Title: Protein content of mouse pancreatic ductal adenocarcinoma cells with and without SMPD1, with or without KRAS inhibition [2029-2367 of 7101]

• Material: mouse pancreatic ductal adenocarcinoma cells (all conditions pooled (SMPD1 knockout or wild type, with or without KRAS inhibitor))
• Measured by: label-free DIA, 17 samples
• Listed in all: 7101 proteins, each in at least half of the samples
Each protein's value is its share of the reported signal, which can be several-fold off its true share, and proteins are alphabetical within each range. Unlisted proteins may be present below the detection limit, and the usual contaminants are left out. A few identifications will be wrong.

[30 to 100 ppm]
• Isoform of Q8BRV5, RIKEN cDNA 2900026A02 gene (2900026A02Rik)
• Protein AATF (Aatf)
• Lysophosphatidylserine lipase ABHD12 (Abhd12)
• Cytoplasmic aconitate hydratase (Aco1)
• Lysosomal acid phosphatase (Acp2)
• Beta-centractin (Actr1b)
• Alpha-adducin (Add1)
• ADP-ribosylhydrolase ARH3 (Adprs)
• AH receptor-interacting protein (Aip)
• Alpha-aminoadipic semialdehyde dehydrogenase (Aldh7a1)
• Ankyrin repeat and KH domain containing 1 (Ankhd1)
• AP-1 complex subunit beta-1 (Ap1b1)
• AP-1 complex subunit mu-1 (Ap1m1)
• AP-3 complex subunit beta-1 (Ap3b1)
• AP-3 complex subunit delta-1 (Ap3d1)
• Methylthioribulose-1-phosphate dehydratase (Apip)
• Isoform of Q06335, Amyloid beta (A4) precursor-like protein 2 (Aplp2)
• Rho guanine nucleotide exchange factor 18 (Arhgef18)
• Rho guanine nucleotide exchange factor 2 (Arhgef2)
• Arylsulfatase A (Arsa)
• Activating signal cointegrator 1 complex subunit 3 (Ascc3)
• ATPase family AAA domain-containing protein 3A (Atad3a)
• V-type proton ATPase subunit S1 (Atp6ap1)
• V-type proton ATPase subunit C 1 (Atp6v1c1)
• Ataxin-2 (Atxn2)
• Isoform of P70295, Lipid droplet-regulating VLDL assembly factor AUP1 (Aup1)
• BAR/IMD domain-containing adapter protein 2-like 1 (Baiap2l1)
• Tyrosine-protein kinase BAZ1B (Baz1b)
• Pre-mRNA-splicing factor SPF27 (Bcas2)
• BRCA2 and CDKN1A-interacting protein (Bccip)
• Bcl-2-like protein 13 (Bcl2l13)
• Isoform of O08539, Bridging integrator 1 (Bin1)
• Biogenesis of lysosome-related organelles complex 1 subunit 4 (Bloc1s4)
• Bridge-like lipid transfer protein family member 3B (Bltp3b)
• Flavin reductase (NADPH) (Blvrb)
• Bromodomain-containing protein 4 (Brd4)
• Isoform of P0DP26, Calmodulin 3 (Calm3)
• Calpain-5 (Capn5)
• Calpain-6 (Capn6)
• Core-binding factor subunit beta (Cbfb)
• Cell cycle and apoptosis regulator protein 2 (Ccar2)
• Coiled-coil domain-containing protein 86 (Ccdc86)
• Coiled-coil domain-containing protein 9 (Ccdc9)
• CD82 antigen (Cd82)
• Serine/threonine-protein kinase MRCK beta (Cdc42bpb)
• Parafibromin (Cdc73)
• Cadherin-17 (Cdh17)
• Cyclin-dependent kinase 11B (Cdk11b)
• Cyclin-dependent kinase 2-associated protein 1 (Cdk2ap1)
• Cyclin-dependent kinase 9 (Cdk9)
• Tumor suppressor ARF (Cdkn2a)
• MICOS complex subunit Mic25 (Chchd6)
• Charged multivesicular body protein 2b (Chmp2b)
• Charged multivesicular body protein 3 (Chmp3)
• Anamorsin (Ciapin1)
• Cytoskeleton-associated protein 4 (Ckap4)
• Cyclin-dependent kinases regulatory subunit 2 (Cks2)
• H(+)/Cl(-) exchange transporter 5 (Clcn5)
• Battenin (Cln3)
• ATP-dependent clpX-like chaperone, mitochondrial (Clpx)
• Isoform of Q5SW19, Clustered mitochondria protein homolog (Cluh)
• Protein canopy homolog 3 (Cnpy3)
• Oxygen-dependent coproporphyrinogen-III oxidase, mitochondrial (Cpox)
• Cytokine receptor-like factor 3 (Crlf3)
• Cleavage stimulation factor subunit 2 tau variant (Cstf2t)
• C-terminal-binding protein 1 (Ctbp1)
• Cullin-3 (Cul3)
• Cytohesin-2 (Cyth2)
• dCTP pyrophosphatase 1 (Dctpp1)
• ATP-dependent RNA helicase DDX18 (Ddx18)
• Probable ATP-dependent RNA helicase DDX47 (Ddx47)
• Dehydrogenase/reductase SDR family member 1 (Dhrs1)
• ATP-dependent RNA helicase DHX29 (Dhx29)
• Disks large homolog 1 (Dlg1)
• DnaJ homolog subfamily C member 10 (Dnajc10)
• DnaJ heat shock protein family (Hsp40) member C13 (Dnajc13)
• Mitochondrial import inner membrane translocase subunit TIM14 (Dnajc19)
• DnaJ homolog subfamily C member 7 (Dnajc7)
• DNA (cytosine-5)-methyltransferase 1 (Dnmt1)
• Dolichol-phosphate mannosyltransferase subunit 1 (Dpm1)
• Developmentally-regulated GTP-binding protein 1 (Drg1)
• Polycomb protein EED (Eed)
• Ephrin-B2 (Efnb2)
• Eukaryotic initiation factor 4A-II (Eif4a2)
• Very long chain fatty acid elongase 5 (Elovl5)
• Echinoderm microtubule-associated protein-like 4 (Eml4)
• Isoform of Q03173, ENAH actin regulator (Enah)
• Band 4.1-like protein 5 (Epb41l5)
• Epidermal growth factor receptor substrate 15-like 1 (Eps15l1)
• Extended synaptotagmin-1 (Esyt1)
• Exosome complex component MTR3 (Exosc6)
• FAS-associated factor 2 (Faf2)
• FAT atypical cadherin 1 (Fat1)
• Fibulin-2 (Fbln2)
• NADPH:adrenodoxin oxidoreductase, mitochondrial (Fdxr)
• Peptidyl-prolyl cis-trans isomerase FKBP5 (Fkbp5)
• Alpha-(1,6)-fucosyltransferase (Fut8)
• UDP-glucose 4-epimerase (Gale)
• Glutamate--cysteine ligase catalytic subunit (Gclc)
• Alpha-galactosidase A (Gla)
• Golgi membrane protein 1 (Golm1)
• Golgi phosphoprotein 3 (Golph3)
• Glycerol-3-phosphate dehydrogenase 1-like protein (Gpd1l)
• Transcription initiation factor IIB (Gtf2b)
• Hydroxyacylglutathione hydrolase, mitochondrial (Hagh)
• Haloacid dehalogenase-like hydrolase domain-containing protein 2 (Hdhd2)
• HEAT repeat-containing protein 3 (Heatr3)
• High mobility group protein 20A (Hmg20a)
• Isoform of D3Z3N4, Heterogeneous nuclear ribonucleoprotein H3 (Hnrnph3)
• Heterogeneous nuclear ribonucleoprotein U-like protein 1 (Hnrnpul1)
• HCLS1-binding protein 3 (Hs1bp3)
• Heat shock 70 kDa protein 13 (Hspa13)
• Heat shock 70 kDa protein 14 (Hspa14)
• Intercellular adhesion molecule 1 (Icam1)
• Isocitrate dehydrogenase [NAD] subunit gamma 1, mitochondrial (Idh3g)
• Interferon gamma receptor 1 (Ifngr1)
• Integrin-linked kinase-associated serine/threonine phosphatase 2C (Ilkap)
• Importin-9 (Ipo9)
• Interferon regulatory factor 2-binding protein 2 (Irf2bp2)
• Probable E3 ubiquitin-protein ligase IRF2BPL (Irf2bpl)
• Iron-sulfur cluster assembly enzyme ISCU (Iscu)
• Isovaleryl-CoA dehydrogenase, mitochondrial (Ivd)
• Protein jagunal homolog 1 (Jagn1)
• Transcription factor JunB (Junb)
• Junction plakoglobin (Jup)
• Importin subunit alpha-4 (Kpna3)
• Importin subunit alpha-7 (Kpna6)
• Isoform of Q8VDQ9, Protein KRI1 homolog (Kri1)
• La-related protein 4B (Larp4b)
• RNA polymerase-associated protein LEO1 (Leo1)
• Isoform of P37913, DNA ligase (Lig1)
• LIM and senescent cell antigen-like-containing domain protein 1 (Lims1)
• Protein LSM12 (Lsm12)
• Mannosyl-oligosaccharide 1,2-alpha-mannosidase IA (Man1a1)
• Microtubule-associated protein 6 (Map6)
• MAPK-interacting and spindle-stabilizing protein-like (Mapk1ip1l)
• Methyl-CpG-binding domain protein 2 (Mbd2)
• Methyl-CpG-binding domain protein 3 (Mbd3)
• Multiple coagulation factor deficiency protein 2 homolog (Mcfd2)
• Mapk-regulated corepressor-interacting protein 1 (Mcrip1)
• Enoyl-[acyl-carrier-protein] reductase, mitochondrial (Mecr)
• Methyltransferase-like 26 (Mettl26)
• Methyltransferase like 7A1 (Mettl7a1)
• Melanoma inhibitory activity protein 2 (Mia2)
• GATOR2 complex protein MIOS (Mios)
• Motile sperm domain-containing protein 2 (Mospd2)
• U3 small nucleolar ribonucleoprotein protein MPP10 (Mphosph10)
• Isoform of P97434, Myosin phosphatase Rho interacting protein (Mprip)
• Myelin protein zero-like protein 2 (Mpzl2)
• Large ribosomal subunit protein uL23m (Mrpl23)
• Large ribosomal subunit protein bL34m (Mrpl34)
• Large ribosomal subunit protein mL38 (Mrpl38)
• Large ribosomal subunit protein mL46 (Mrpl46)
• Large ribosomal subunit protein uL29m (Mrpl47)
• Large ribosomal subunit protein bL9m (Mrpl9)
• Small ribosomal subunit protein mS40 (Mrps18b)
• Small ribosomal subunit protein mS23 (Mrps23)
• Small ribosomal subunit protein bS1m (Mrps28)
• DNA mismatch repair protein Msh6 (Msh6)
• Myosin VC (Myo5c)
• Myelin regulatory factor (Myrf)
• Nuclear cap-binding protein subunit 2 (Ncbp2)
• Nck-associated protein 1 (Nckap1)
• Neuronal calcium sensor 1 (Ncs1)
• Protein NDRG2 (Ndrg2)
• NADH dehydrogenase [ubiquinone] 1 beta subcomplex subunit 8, mitochondrial (Ndufb8)
• NADH dehydrogenase [ubiquinone] flavoprotein 1, mitochondrial (Ndufv1)
• Negative elongation factor A (Nelfa)
• Nuclear factor NF-kappa-B p100 subunit (Nfkb2)
• MKI67 FHA domain-interacting nucleolar phosphoprotein (Nifk)
• GTPase NRas (Nras)
• NudC domain-containing protein 1 (Nudcd1)
• Diphosphoinositol polyphosphate phosphohydrolase 2 (Nudt4)
• Nuclear pore complex protein Nup214 (Nup214)
• Nucleoporin Nup37 (Nup37)
• Dynamin-like GTPase OPA1, mitochondrial (Opa1)
• Oxysterol-binding protein 1 (Osbp)
• Isoform of Q9DBS9, Oxysterol-binding protein (Osbpl3)
• Oxidation resistance protein 1 (Oxr1)
• RNA polymerase II-associated factor 1 homolog (Paf1)
• Isoform of Q8VE62, Polyadenylate binding protein-interacting protein 1 (Paip1)
• Isoform of O88643, non-specific serine/threonine protein kinase (Pak1)
• Paralemmin-3 (Palm3)
• Prostate androgen-regulated mucin-like protein 1 homolog (Parm1)
• Isoform of P11103, Poly (Parp1)
• PRKC apoptosis WT1 regulator protein (Pawr)
• Protein-L-isoaspartate(D-aspartate) O-methyltransferase (Pcmt1)
• Prenylcysteine oxidase 1 (Pcyox1)
• Programmed cell death protein 10 (Pdcd10)
• Programmed cell death protein 4 (Pdcd4)
• Sister chromatid cohesion protein PDS5 homolog B (Pds5b)
• Pyridoxal kinase (Pdxk)
• Proline-, glutamic acid- and leucine-rich protein 1 (Pelp1)
• Protein PET100 homolog, mitochondrial (Pet100)
• Peroxisomal biogenesis factor 39 (Pex39)
• ATP-dependent 6-phosphofructokinase, platelet type (Pfkp)
• GPI inositol-deacylase (Pgap1)
• Phosphatidylinositol-binding clathrin assembly protein (Picalm)
• Pirin (Pir)
• Phospholipase A-2-activating protein (Plaa)
• 1-phosphatidylinositol 4,5-bisphosphate phosphodiesterase beta-3 (Plcb3)
• Plasminogen receptor (KT) (Plgrkt)
• Procollagen-lysine,2-oxoglutarate 5-dioxygenase 1 (Plod1)
• Mitochondrial-processing peptidase subunit beta (Pmpcb)
• Phosphomevalonate kinase (Pmvk)
• Polymerase delta-interacting protein 3 (Poldip3)
• Isoform of Q9JKP7, Polymerase (DNA directed), epsilon 3 (p17 subunit) (Pole3)
• DNA-directed RNA polymerases I and III subunit RPAC2 (Polr1d)
• DNA-directed RNA polymerases I, II, and III subunit RPABC3 (Polr2h)
• DNA-directed RNA polymerase II subunit RPB9 (Polr2i)
• POU domain, class 2, transcription factor 1 (Pou2f1)
• Serine/threonine-protein phosphatase 2A 56 kDa regulatory subunit (Ppp2r5d)
• Serine/threonine-protein phosphatase 4 catalytic subunit (Ppp4c)
• Serine/threonine-protein phosphatase 4 regulatory subunit 2 (Ppp4r2)
• Serine/threonine-protein phosphatase 5 (Ppp5c)
• Prolyl endopeptidase-like (Prepl)
• 5'-AMP-activated protein kinase subunit beta-1 (Prkab1)
• Isoform of P12367, Protein kinase, cAMP dependent regulatory, type II alpha (Prkar2a)
• cAMP-dependent protein kinase type II-beta regulatory subunit (Prkar2b)
• Protein kinase C delta type (Prkcd)
• U4/U6 small nuclear ribonucleoprotein Prp3 (Prpf3)
• U4/U6 small nuclear ribonucleoprotein Prp31 (Prpf31)
• Pre-mRNA-splicing factor 38B (Prpf38b)
• U4/U6 small nuclear ribonucleoprotein Prp4 (Prpf4)
• Exopolyphosphatase PRUNE1 (Prune1)
• 26S proteasome non-ATPase regulatory subunit 10 (Psmd10)
• Focal adhesion kinase 1 (Ptk2)
• Isoform of P18052, Receptor-type tyrosine-protein phosphatase alpha (Ptpra)
• Pseudouridylate synthase 7 homolog (Pus7)
• Splicing factor C9orf78 homolog (Q3TQI7)
• Ester hydrolase C11orf54 homolog (Q91V76)
• Isoform of P35288, RAB23, member RAS oncogene family (Rab23)
• Isoform of Q64008, RAB34, member RAS oncogene family (Rab34)
• Ras-related protein Rab-35 (Rab35)
• Ras-related protein Rab-5B (Rab5b)
• Rac GTPase-activating protein 1 (Racgap1)
• RNA guanine-N7 methyltransferase activating subunit (Ramac)
• Isoform of Q9CT10, RAN binding protein 3 (Ranbp3)
• Ras-related protein Rap-2b (Rap2b)
• RNA-binding protein 47 (Rbm47)
• RNA-binding protein 7 (Rbm7)
• Retinol dehydrogenase 11 (Rdh11)
• Protein RER1 (Rer1)
• Oligoribonuclease, mitochondrial (Rexo2)
• GTP-binding protein Rheb (Rheb)
• E3 ubiquitin-protein ligase RING1 (Ring1)
• Regulator of microtubule dynamics protein 1 (Rmdn1)
• Protein XRP2 (Rp2)
• Replication protein A 14 kDa subunit (Rpa3)
• Ras-related GTP-binding protein C (Rragc)
• Ribosomal RNA-processing protein 7 homolog A (Rrp7a)
• Ras suppressor protein 1 (Rsu1)
• Secretory carrier-associated membrane protein 1 (Scamp1)
• Acyl-CoA desaturase 1 (Scd1)
• Stromal cell-derived factor 2-like protein 1 (Sdf2l1)
• Succinate dehydrogenase assembly factor 4, mitochondrial (Sdhaf4)
• Protein transport protein Sec23B (Sec23b)
• Isoform of Q6NZC7, Sec23 interacting protein (Sec23ip)
• Sec24 related gene family, member C (S. cerevisiae) (Sec24c)
• Swi5-dependent recombination DNA repair protein 1 homolog (Sfr1)
• SH3 domain-containing kinase-binding protein 1 (Sh3kbp1)
• Shootin-1 (Shtn1)
• Neutral amino acid transporter A (Slc1a4)
• Isoform of P51912, Amino acid transporter (Slc1a5)
• Mitochondrial dicarboxylate carrier (Slc25a10)
• Electrogenic aspartate/glutamate antiporter SLC25A12, mitochondrial (Slc25a12)
• Peroxisomal membrane protein PMP34 (Slc25a17)
• Mitochondrial carnitine/acylcarnitine carrier protein (Slc25a20)
• Isoform of Q9D321, Solute carrier family 35, member A4 (Slc35a4)
• Solute carrier family 4 (anion exchanger), member 1, adaptor protein (Slc4a1ap)
• Electrogenic sodium bicarbonate cotransporter 1 (Slc4a4)
• Mothers against decapentaplegic homolog 2 (Smad2)
• SWI/SNF-related matrix-associated actin-dependent regulator of chromatin subfamily A member 4 (Smarca4)
• SWI/SNF complex subunit SMARCC1 (Smarcc1)
• Structural maintenance of chromosomes protein 4 (Smc4)
• Acid sphingomyelinase-like phosphodiesterase 3b (Smpdl3b)
• Synaptosomal-associated protein 29 (Snap29)
• U4/U6.U5 small nuclear ribonucleoprotein 27 kDa protein (Snrnp27)
• Sorting nexin-15 (Snx15)
• Sorting nexin-27 (Snx27)
• Sorting nexin-5 (Snx5)
• Isoform of Q9D958, Signal peptidase complex subunit 1 (Spcs1)
• Signal peptidase complex subunit 2 (Spcs2)
• Signal peptidase complex subunit 3 (Spcs3)
• Isoform of Q5SXY1, Sperm antigen with calponin homology and coiled-coil domains 1 (Specc1)
• Osteopontin (Spp1)
• Signal recognition particle receptor subunit beta (Srprb)
• Stromal interaction molecule 1 (Stim1)
• E3 ubiquitin-protein ligase CHIP (Stub1)
• Syntaxin-4 (Stx4)
• Syntaxin-binding protein 2 (Stxbp2)
• Inactive C-alpha-formylglycine-generating enzyme 2 (Sumf2)
• Nesprin-1 (Syne1)
• Nesprin-2 (Syne2)
• SUZ RNA-binding domain-containing (Szrd1)
• TBC1 domain family member 15 (Tbc1d15)
• Tubulin-specific chaperone D (Tbcd)
• Isoform of P70318, Tia1 cytotoxic granule-associated RNA binding protein-like 1 (Tial1)
• TIP41-like protein (Tiprl)
• Transmembrane protein 205 (Tmem205)
• Transmembrane protein 33 (Tmem33)
• Transmembrane protein 59 (Tmem59)
• Mitochondrial import receptor subunit TOM34 (Tomm34)
• Trafficking protein particle complex subunit 5 (Trappc5)
• TP53-regulated inhibitor of apoptosis 1 (Triap1)
• E3 ubiquitin-protein ligase TRIM33 (Trim33)
• Pachytene checkpoint protein 2 homolog (Trip13)
• Tumor susceptibility gene 101 protein (Tsg101)
• Tetraspanin-31 (Tspan31)
• U2 snRNP-associated SURP motif-containing protein (U2surp)
• NEDD8-activating enzyme E1 catalytic subunit (Uba3)
• Ubiquitin domain-containing protein UBFD1 (Ubfd1)
• Ubiquitin-like protein 3 (Ubl3)
• Ubiquitin recognition factor in ER-associated degradation protein 1 (Ufd1)
• UDP-glucuronosyltransferase (Ugt2b1)
• Ubiquinol-cytochrome c reductase complex assembly factor 2 (Uqcc2)
• Ubiquinol-cytochrome c reductase complex assembly factor 4 (Uqcc4)
• General vesicular transport factor p115 (Uso1)
• Isoform of Q91YD6, Villin-like (Vill)
• Vacuole membrane protein 1 (Vmp1)
• Intermembrane lipid transfer protein VPS13C (Vps13c)
• Vesicle transport through interaction with t-SNAREs homolog 1A (Vti1a)
• WASH complex subunit 1 (Washc1)
• WASH complex subunit 4 (Washc4)
• WD repeat-containing protein 18 (Wdr18)
• Isoform of Q3TAQ9, WD repeat domain 36 (Wdr36)
• WD repeat-containing protein 43 (Wdr43)
• WD repeat-containing protein 5 (Wdr5)
• NEDD4-like E3 ubiquitin-protein ligase WWP2 (Wwp2)
• Isoform of Q6P1B1, X-prolyl aminopeptidase (aminopeptidase P) 1, soluble (Xpnpep1)
• Exportin-5 (Xpo5)
• Isoform of P23475, X-ray repair complementing defective repair in Chinese hamster cells 6 (Xrcc6)
• Protein YIPF4 (Yipf4)
• Protein YIPF5 (Yipf5)
• Zinc finger CCCH domain-containing protein 13 (Zc3h13)
• Zinc finger CCCH domain-containing protein 18 (Zc3h18)
• Isoform of Q3UPF5, Zinc finger CCCH type, antiviral 1 (Zc3hav1)
• Zinc finger protein-like 1 (Zfpl1)
• Zinc finger matrin-type protein 2 (Zmat2)